== Oxylipins in blood plasma from healthy human adults ==

Blood plasma was taken from healthy adults who served as frequency-matched controls in a case-control study of myalgic encephalomyelitis/chronic fatigue syndrome. Oxylipins were measured by targeted LC-MS/MS. Oxylipins are oxidized signalling lipids made from polyunsaturated fatty acids such as linoleic, arachidonic, eicosapentaenoic and docosahexaenoic acid, through cyclooxygenase, lipoxygenase and cytochrome P450 pathways or by non-enzymatic oxidation.

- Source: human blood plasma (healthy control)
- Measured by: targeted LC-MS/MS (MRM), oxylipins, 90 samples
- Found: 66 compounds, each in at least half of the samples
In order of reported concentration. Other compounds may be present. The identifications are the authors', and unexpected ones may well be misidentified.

13-HODE; 12-HETE; 15,16-DiHODE; 13-OxoODE; 9-HODE; 14-HDHA; 9,12,13-Trihydroxyoctadec-10-enoic acid; 17,18-DiHETE; 9,10-DiHOME; 12,13-DiHOME; 5-HETE; 15-HETE; 9,10-Dihydroxystearic acid; 9,10-Epoxystearic acid; 12,13-EpOME; 19,20-DiHDPA; 20-HETE; TXB2; 9-OxoODE; 17-HDHA; 12,13-Epoxy-11-oxo-9-octadecenoic acid; Prostaglandin F2alpha; 11-HETE; 12-HEPE; 13-HOTrE.
14,15-DiHETrE; 11,12-DiHETrE; 8,9-EET; 5-HEPE; 9,10-EpODE; 9,10-EpOME; 8-HETE; 5,6-DiHETrE; 9-HOTrE; 4-HDHA; 14,15-DiHETE; 9-HETE; 8,9-DiHETrE; 18-(3-Ethyloxiran-2-yl)octadeca-4,7,10,13,16-pentaenoic acid; 15-Keto-prostaglandin E2; 15,16-EpODE; 15-HEPE; 9,10-DiHODE; 11,12-EET; 9-HEPE; 5,6,15-Trihydroxyeicosa-7,9,11,13-tetraenoic acid; 16,17-EpDPE; 5-OxoETE; 12,13-EpODE; 14,15-EpETE.
15-OxoETE; 11-Hydroxy-14,15-EET; 10-Nitrolinoleic acid; LTB4; Prostaglandin E3; 17,18-EpETE; 12,13-DiHODE; 8,15-DiHETE; 6-Keto-prostaglandin F1alpha; 15-Deoxy-delta-12,14-prostaglandin J2; Prostaglandin E2; 11,12-EpETE; 5,15-DiHETE; 6-trans-Leukotriene B4; Prostaglandin E1; Leukotriene B5.

Linoleic acid products lead the list, with 13-HODE, 13-OxoODE and 9-HODE among the top five. 12-HETE ranks second; it is made mainly by platelet 12-lipoxygenase, so its level can reflect platelet activation during blood handling. Classic prostaglandins such as PGE2 and leukotrienes such as LTB4 are among the least abundant oxylipins measured.